MSMEG_4351 (Oxidoreductase YjgI) in Mycolicibacterium smegmatis

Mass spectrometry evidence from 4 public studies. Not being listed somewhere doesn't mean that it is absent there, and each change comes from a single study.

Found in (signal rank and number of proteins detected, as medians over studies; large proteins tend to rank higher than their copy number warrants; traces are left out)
• cultured cells | no. 820 of 3600 (4 studies, 110 to 2100)

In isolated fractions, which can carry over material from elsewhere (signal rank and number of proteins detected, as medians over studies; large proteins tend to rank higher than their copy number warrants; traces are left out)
• cultured cells, ribosomes | no. 130 of 3100 (1 study)

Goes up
• zinc-limited vs zinc-replete medium [Mycolicibacterium smegmatis mc2155 wild-type cultures]: 63× (n=3)
• riboflavin supplementation vs none [Mycolicibacterium smegmatis wild-type cells grown to mid-log phase in 7H9 medium]: 1.7× (n=3)

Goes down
• heat shock 45 °C for 3 h vs 37 °C, wild type [Mycolicibacterium smegmatis MC2 155 cultures grown in 7H9 medium]: 3.3× (n=3)